Trypanosoma cruzi Pyruvate, phosphate dikinase (ppdk2)

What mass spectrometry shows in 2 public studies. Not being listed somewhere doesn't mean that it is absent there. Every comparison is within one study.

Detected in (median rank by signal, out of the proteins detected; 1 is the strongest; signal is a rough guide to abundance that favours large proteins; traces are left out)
cultured cells | #8 of 2600 (2 studies, 2 to 15)
cultured cells | #12 of 1900 (1 study)
cultured cells (Trypanosoma cruzi with Rattus norvegicus) | #95 of 3100 (1 study)

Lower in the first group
metacyclic trypomastigotes vs epimastigotes — Trypanosoma cruzi Sylvio X10 metacyclic trypomastigotes purified from culture vs Trypanosoma cruzi Sylvio X10 epimastigotes from axenic culture — 1.8x (n=4)
amastigotes vs epimastigotes — Trypanosoma cruzi Sylvio X10 amastigotes purified from infected H9-C2 cardiomyocyte cultures vs Trypanosoma cruzi Sylvio X10 epimastigotes from axenic culture — 5.5x (n=4)
cell-derived trypomastigotes vs epimastigotes — Trypanosoma cruzi Sylvio X10 cell culture-derived trypomastigotes from infected H9-C2 cardiomyocyte cultures vs Trypanosoma cruzi Sylvio X10 epimastigotes from axenic culture — 1.6x (n=4)